CHLRE_12g504200v5 – Uncharacterized protein in Chlamydomonas reinhardtii

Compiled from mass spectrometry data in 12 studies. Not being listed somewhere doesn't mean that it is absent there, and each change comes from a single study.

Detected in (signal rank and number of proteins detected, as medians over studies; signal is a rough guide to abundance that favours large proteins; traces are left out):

  cultured cells  rank 590 of 2600 (11 studies, middle half 400 to 890)

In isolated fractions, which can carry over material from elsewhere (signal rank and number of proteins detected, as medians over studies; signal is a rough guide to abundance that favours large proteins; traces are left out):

  culture medium  rank 55 of 450 (1 study)

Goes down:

  very low CO2 (24 h) vs high CO2, in wild type — Chlamydomonas reinhardtii CC-4349 cells grown photoautotrophically — 2.1× (n=6)